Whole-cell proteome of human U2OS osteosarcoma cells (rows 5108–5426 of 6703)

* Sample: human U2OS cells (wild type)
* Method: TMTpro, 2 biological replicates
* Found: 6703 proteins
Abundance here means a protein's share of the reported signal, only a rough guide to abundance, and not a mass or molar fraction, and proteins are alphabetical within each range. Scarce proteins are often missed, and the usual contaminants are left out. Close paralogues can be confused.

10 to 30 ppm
ACAD11 (Acyl-CoA dehydrogenase family member 11); ADAT2 (tRNA-specific adenosine deaminase 2); ADCK1 (AarF domain-containing protein kinase 1); ADGRL1 (Adhesion G protein-coupled receptor L1); AJUBA (LIM domain-containing protein ajuba); AKAP10 (A-kinase anchor protein 10, mitochondrial); AKAP11 (A-kinase anchor protein 11); ALG6 (Dolichyl pyrophosphate Man9GlcNAc2 alpha-1,3-glucosyltransferase); AMMECR1L (AMMECR1-like protein); AP5M1 (AP-5 complex subunit mu-1); APOBEC3F (DNA dC->dU-editing enzyme APOBEC-3F); ARFIP2 (Arfaptin-2); ARFRP1 (ADP-ribosylation factor-related protein 1); ARHGAP10 (Rho GTPase-activating protein 10); ARL14EP (ARL14 effector protein); ARPP19 (cAMP-regulated phosphoprotein 19); ARSA (Arylsulfatase A); ASPM (Abnormal spindle-like microcephaly-associated protein); ATAD2B (ATPase family AAA domain-containing protein 2B); ATG13 (Autophagy-related protein 13).
ATG9A (Autophagy-related protein 9A); ATP6V1F (V-type proton ATPase subunit F); ATXN7L3B (Ataxin-7-like protein 3B); BACC1 (BPTF-associated chromatin complex component 1); BAP1 (Ubiquitin carboxyl-terminal hydrolase BAP1); BCL7C (B-cell CLL/lymphoma 7 protein family member C); BDH1 (D-beta-hydroxybutyrate dehydrogenase, mitochondrial); BLOC1S4 (Biogenesis of lysosome-related organelles complex 1 subunit 4); BLTP1 (Bridge-like lipid transfer protein family member 1); BMP2K (BMP-2-inducible protein kinase); BRF1 (Transcription factor IIIB 90 kDa subunit); BSDC1 (BSD domain-containing protein 1); BUD13 (BUD13 homolog); C19orf25 (UPF0449 protein C19orf25); C9orf72 (Guanine nucleotide exchange factor C9orf72); CALCOCO1 (Calcium-binding and coiled-coil domain-containing protein 1); CASP4 (Caspase-4); CCDC102A (Coiled-coil domain-containing protein 102A); CCDC9B (Coiled-coil domain-containing protein 9B); CCNB2 (G2/mitotic-specific cyclin-B2).
CCNL2 (Cyclin-L2); CDC25C (M-phase inducer phosphatase 3); CDCA3 (Cell division cycle-associated protein 3); CDCA5 (Sororin); CDIPT (CDP-diacylglycerol--inositol 3-phosphatidyltransferase); CDK17 (Cyclin-dependent kinase 17); CDKN2AIPNL (CDKN2AIP N-terminal-like protein); CENPV (Centromere protein V); CEP152 (Centrosomal protein of 152 kDa); CERS2 (Ceramide synthase 2); CGNL1 (Cingulin-like protein 1); CHEK2 (Serine/threonine-protein kinase Chk2); CHMP4A (Charged multivesicular body protein 4a); CIAO2B (Cytosolic iron-sulfur assembly component 2B); CIC (Protein capicua homolog); CLN8 (Protein CLN8); CMC2 (COX assembly mitochondrial protein 2 homolog); COA7 (Cytochrome c oxidase assembly factor 7); COMMD1 (COMM domain-containing protein 1); COPRS (Coordinator of PRMT5 and differentiation stimulator).
COQ7 (NADPH-dependent 3-demethoxyubiquinone 3-hydroxylase, mitochondrial); CRBN (Protein cereblon); CTIF (CBP80/20-dependent translation initiation factor); CUL7 (Cullin-7); DCAF16 (DDB1- and CUL4-associated factor 16); DCAF8 (DDB1- and CUL4-associated factor 8); DEGS1 (Sphingolipid delta(4)-desaturase DES1); DHX34 (Probable ATP-dependent RNA helicase DHX34); DMXL1 (DmX-like protein 1); DNAH17 (Dynein axonemal heavy chain 17); DNASE1L1 (Deoxyribonuclease-1-like 1); DNPH1 (5-hydroxymethyl-dUMP N-hydrolase); DPH2 (2-(3-amino-3-carboxypropyl)histidine synthase subunit 2); DSCC1 (Sister chromatid cohesion protein DCC1); E2F3 (Transcription factor E2F3); EEF2K (Eukaryotic elongation factor 2 kinase); EI24 (Etoposide-induced protein 2.4 homolog); ELL (RNA polymerase II elongation factor ELL); EML1 (Echinoderm microtubule-associated protein-like 1); EPG5 (Ectopic P granules protein 5 homolog).
ERCC1 (DNA excision repair protein ERCC-1); EXOG (Nuclease EXOG, mitochondrial); EXOSC4 (Exosome complex component RRP41); FADD (FAS-associated death domain protein); FAM107B (Protein FAM107B); FAM169A (Soluble lamin-associated protein of 75 kDa); FAM8A1 (Protein FAM8A1); FANCG (Fanconi anemia group G protein); FBXO38 (F-box only protein 38); FBXO9 (F-box only protein 9); FGF1 (Fibroblast growth factor 1); FRMD8 (FERM domain-containing protein 8); GAB1 (GRB2-associated-binding protein 1); GALNT14 (Polypeptide N-acetylgalactosaminyltransferase 14); GGNBP2 (Gametogenetin-binding protein 2); GHDC (GH3 domain-containing protein); GORAB (RAB6-interacting golgin); GPSM2 (G-protein-signaling modulator 2); GRIP1 (Glutamate receptor-interacting protein 1); GRPEL2 (GrpE protein homolog 2, mitochondrial).
HAPLN1 (Hyaluronan and proteoglycan link protein 1); HAUS2 (HAUS augmin-like complex subunit 2); HAUS6 (HAUS augmin-like complex subunit 6); HMG20B (SWI/SNF-related matrix-associated actin-dependent regulator of chromatin subfamily E member 1-related); HNMT (Histamine N-methyltransferase); HSCB (Iron-sulfur cluster co-chaperone protein HscB); HSPA1L (Heat shock 70 kDa protein 1-like); HSPB8 (Heat shock protein beta-8); IFT140 (Intraflagellar transport protein 140 homolog); INPP4A (Inositol polyphosphate-4-phosphatase type I A); INPP5K (Inositol polyphosphate 5-phosphatase K); ITPKA (Inositol-trisphosphate 3-kinase A); ITPR2 (Inositol 1,4,5-trisphosphate-gated calcium channel ITPR2); JUNB (Transcription factor JunB); KBTBD2 (Kelch repeat and BTB domain-containing protein 2); KCT2 (Keratinocyte-associated transmembrane protein 2); KCTD15 (BTB/POZ domain-containing protein KCTD15); KCTD21 (BTB/POZ domain-containing protein KCTD21); KEAP1 (Kelch-like ECH-associated protein 1); KIAA1210 (Acrosomal protein KIAA1210).
KMT2B (Histone-lysine N-methyltransferase 2B); LAMTOR3 (Ragulator complex protein LAMTOR3); LDLR (Low-density lipoprotein receptor); LOXL2 (Lysyl oxidase homolog 2); LRCH3 (DISP complex protein LRCH3); LRRC8B (Volume-regulated anion channel subunit LRRC8B); LYRM7 (Complex III assembly factor LYRM7); MAGEA12 (Melanoma-associated antigen 12); MAN2B1 (Lysosomal alpha-mannosidase); MBLAC2 (Acyl-coenzyme A thioesterase MBLAC2); MED20 (Mediator of RNA polymerase II transcription subunit 20); MED28 (Mediator of RNA polymerase II transcription subunit 28); MED8 (Mediator of RNA polymerase II transcription subunit 8); MGMT (Methylated-DNA--protein-cysteine methyltransferase); MGRN1 (E3 ubiquitin-protein ligase MGRN1); MIF4GD (MIF4G domain-containing protein); MLF2 (Myeloid leukemia factor 2); MLLT11 (Protein AF1q); MOB2 (MOB kinase activator 2); MPG (DNA-3-methyladenine glycosylase).
MPP2 (MAGUK p55 subfamily member 2); MRM1 (rRNA methyltransferase 1, mitochondrial); MRPL17 (Large ribosomal subunit protein bL17m); MRPS18A (Large ribosomal subunit protein mL66); MRPS18B (Small ribosomal subunit protein mS40); MRPS33 (Small ribosomal subunit protein mS33); MRTFB (Myocardin-related transcription factor B); MTCL2 (Microtubule cross-linking factor 2); MTFP1 (Mitochondrial fission process protein 1); MTFR1L (Mitochondrial fission regulator 1-like); MTHFR (Methylenetetrahydrofolate reductase (NADPH)); MTM1 (Myotubularin); MTRF1L (Peptide chain release factor 1-like, mitochondrial); MYBL2 (Myb-related protein B); MYO9A (Unconventional myosin-IXa); MZT2B (Mitotic-spindle organizing protein 2B); NAA20 (N-alpha-acetyltransferase 20); NAT14 (Probable N-acetyltransferase 14); NCOA3 (Nuclear receptor coactivator 3); NDRG2 (Protein NDRG2).
NDUFA13 (NADH dehydrogenase [ubiquinone] 1 alpha subcomplex subunit 13); NDUFB9 (NADH dehydrogenase [ubiquinone] 1 beta subcomplex subunit 9); NDUFS5 (NADH dehydrogenase [ubiquinone] iron-sulfur protein 5); NEB (Nebulin); NEO1 (Neogenin); NFX1 (Transcriptional repressor NF-X1); NGDN (Neuroguidin); NKIRAS1 (NF-kappa-B inhibitor-interacting Ras-like protein 1); NR2C2AP (Nuclear receptor 2C2-associated protein); NSD1 (Histone-lysine N-methyltransferase, H3 lysine-36 specific); NSMCE2 (E3 SUMO-protein ligase NSE2); NTHL1 (Endonuclease III-like protein 1); NUDT10 (Diphosphoinositol polyphosphate phosphohydrolase 3-alpha); NUDT19 (Acyl-coenzyme A diphosphatase NUDT19); NXT1 (NTF2-related export protein 1); OIP5 (Protein Mis18-beta); OPHN1 (Oligophrenin-1); PAAF1 (Proteasomal ATPase-associated factor 1); PAM (Peptidyl-glycine alpha-amidating monooxygenase); PARP10 (Protein mono-ADP-ribosyltransferase PARP10).
PARP12 (Protein mono-ADP-ribosyltransferase PARP12); PBX2 (Pre-B-cell leukemia transcription factor 2); PCBD1 (Pterin-4-alpha-carbinolamine dehydratase); PDK2 ([Pyruvate dehydrogenase (acetyl-transferring)] kinase isozyme 2, mitochondrial); PDSS2 (All trans-polyprenyl-diphosphate synthase PDSS2); PEX1 (Peroxisomal ATPase PEX1); PGGT1B (Geranylgeranyl transferase type-1 subunit beta); PGPEP1 (Pyroglutamyl-peptidase 1); PGS1 (CDP-diacylglycerol--glycerol-3-phosphate 3-phosphatidyltransferase, mitochondrial); PHACTR4 (Phosphatase and actin regulator 4); PHF21A (PHD finger protein 21A); PHKA2 (Phosphorylase b kinase regulatory subunit alpha, liver isoform); PHKG2 (Phosphorylase b kinase gamma catalytic chain, liver/testis isoform); PIGU (GPI-anchor transamidase component PIGU); PIK3AP1 (Phosphoinositide 3-kinase adapter protein 1); PIP4P2 (Type 2 phosphatidylinositol 4,5-bisphosphate 4-phosphatase); PLCH1 (1-phosphatidylinositol 4,5-bisphosphate phosphodiesterase eta-1); POLI (DNA polymerase iota); POLR2M (DNA-directed RNA polymerase II subunit GRINL1A); POM121C (Nuclear envelope pore membrane protein POM 121C).
POP5 (Ribonuclease P/MRP protein subunit POP5); PPOX (Protoporphyrinogen oxidase); PPP3CB (Serine/threonine-protein phosphatase 2B catalytic subunit beta isoform); PREX2 (Phosphatidylinositol 3,4,5-trisphosphate-dependent Rac exchanger 2 protein); PRNP (Major prion protein); PRR12 (Proline-rich protein 12); PSMD10 (26S proteasome non-ATPase regulatory subunit 10); PTDSS1 (Phosphatidylserine synthase 1); PTPRS (Receptor-type tyrosine-protein phosphatase S); PUM2 (Pumilio homolog 2); QSOX1 (Sulfhydryl oxidase 1); QTRT2 (Queuine tRNA-ribosyltransferase accessory subunit 2); RAB30 (Ras-related protein Rab-30); RAB3IL1 (Guanine nucleotide exchange factor for Rab-3A); RAB5IF (GEL complex subunit OPTI); RAD17 (Cell cycle checkpoint protein RAD17); RAD18 (E3 ubiquitin-protein ligase RAD18); RALBP1 (RalA-binding protein 1); RALGAPA2 (Ral GTPase-activating protein subunit alpha-2); RBM45 (RNA-binding protein 45).
RBMS2 (RNA-binding motif, single-stranded-interacting protein 2); RBSN (Rabenosyn-5); REEP3 (Receptor expression-enhancing protein 3); RHOBTB3 (Rho-related BTB domain-containing protein 3); RPAIN (RPA-interacting protein); RPS6KA5 (Ribosomal protein S6 kinase alpha-5); RPS6KC1 (Ribosomal protein S6 kinase delta-1); RRP15 (RRP15-like protein); RSRC1 (Serine/Arginine-related protein 53); RTN3 (Reticulon-3); RUNX1 (Runt-related transcription factor 1); SCAPER (S phase cyclin A-associated protein in the endoplasmic reticulum); SCLT1 (Sodium channel and clathrin linker 1); SDR39U1 (Epimerase family protein SDR39U1); SEC14L1 (SEC14-like protein 1); SEL1L3 (Protein sel-1 homolog 3); SFXN4 (Sideroflexin-4); SFXN5 (Sideroflexin-5); SGTB (Small glutamine-rich tetratricopeptide repeat-containing protein beta); SHARPIN (Sharpin).
SHPK (Sedoheptulokinase); SIKE1 (Suppressor of IKBKE 1); SLC19A1 (Reduced folate transporter); SLC25A21 (Mitochondrial 2-oxodicarboxylate carrier); SLC26A6 (Solute carrier family 26 member 6); SLC37A4 (Glucose-6-phosphate exchanger SLC37A4); SLC38A10 (Solute carrier family 38 member 10); SLC4A2 (Anion exchange protein 2); SLC7A11 (Cystine/glutamate transporter); SMAD2 (Mothers against decapentaplegic homolog 2); SMIM20 (Small integral membrane protein 20); SNRNP48 (U11/U12 small nuclear ribonucleoprotein 48 kDa protein); SPICE1 (Spindle and centriole-associated protein 1); SPRYD7 (SPRY domain-containing protein 7); SSR3 (Translocon-associated protein subunit gamma); STAT5B (Signal transducer and activator of transcription 5B); STIL (SCL-interrupting locus protein); STRADA (STE20-related kinase adapter protein alpha); STX6 (Syntaxin-6); SUPT7L (STAGA complex 65 subunit gamma).
TACC2 (Transforming acidic coiled-coil-containing protein 2); TAF3 (Transcription initiation factor TFIID subunit 3); TANGO6 (Transport and Golgi organization protein 6 homolog); TATDN2 (3'-5' RNA nuclease TATDN2); TBC1D17 (TBC1 domain family member 17); TBC1D22A (TBC1 domain family member 22A); TBC1D8B (TBC1 domain family member 8B); TBL1X (F-box-like/WD repeat-containing protein TBL1X); TDG (G/T mismatch-specific thymine DNA glycosylase); TEAD4 (Transcriptional enhancer factor TEF-3); TGFB1I1 (Transforming growth factor beta-1-induced transcript 1 protein); TGFBR1 (TGF-beta receptor type-1); TGS1 (Trimethylguanosine synthase); TIA1 (Cytotoxic granule associated RNA binding protein TIA1); TIMM29 (Mitochondrial import inner membrane translocase subunit Tim29); TMEM209 (Transmembrane protein 209); TNIP1 (TNFAIP3-interacting protein 1); TPP1 (Tripeptidyl-peptidase 1); TRADD (Tumor necrosis factor receptor type 1-associated DEATH domain protein); TRAF4 (TNF receptor-associated factor 4).
TRDMT1 (tRNA (cytosine(38)-C(5))-methyltransferase); TRMU (Mitochondrial tRNA-specific 2-thiouridylase 1); TSEN54 (tRNA-splicing endonuclease subunit Sen54); TSPAN3 (Tetraspanin-3); TSSC4 (U5 small nuclear ribonucleoprotein TSSC4); TTC19 (Tetratricopeptide repeat protein 19, mitochondrial); TUBB4A (Tubulin beta-4A chain); TUT4 (Terminal uridylyltransferase 4); TXNL4B (Thioredoxin-like protein 4B); UBE2A (Ubiquitin-conjugating enzyme E2 A); UBE2J2 (Ubiquitin-conjugating enzyme E2 J2); UBE2R2 (Ubiquitin-conjugating enzyme E2 R2); UBE3B (Ubiquitin-protein ligase E3B); UBL5 (Ubiquitin-like protein 5); UBXN2A (UBX domain-containing protein 2A); USF1 (Upstream stimulatory factor 1); USP42 (Ubiquitin carboxyl-terminal hydrolase 42); VPS72 (Vacuolar protein sorting-associated protein 72 homolog); WASHC3 (WASH complex subunit 3); WDR62 (WD repeat-containing protein 62).
WDR91 (WD repeat-containing protein 91); WIZ (Protein Wiz); WLS (Protein wntless homolog); WWOX (WW domain-containing oxidoreductase); XYLB (Xylulose kinase); YJU2 (Splicing factor YJU2); ZBTB40 (Zinc finger and BTB domain-containing protein 40); ZCCHC7 (Zinc finger CCHC domain-containing protein 7); ZCCHC9 (Zinc finger CCHC domain-containing protein 9); ZFAND3 (AN1-type zinc finger protein 3); ZHX2 (Zinc fingers and homeoboxes protein 2); ZMAT5 (Zinc finger matrin-type protein 5); ZMIZ1 (Zinc finger MIZ domain-containing protein 1); ZNF175 (Zinc finger protein 175); ZNF280C (Zinc finger protein 280C); ZNF384 (Zinc finger protein 384); ZNF609 (Zinc finger protein 609); ZNG1C (Zinc-regulated GTPase metalloprotein activator 1C); ZSCAN18 (Zinc finger and SCAN domain-containing protein 18).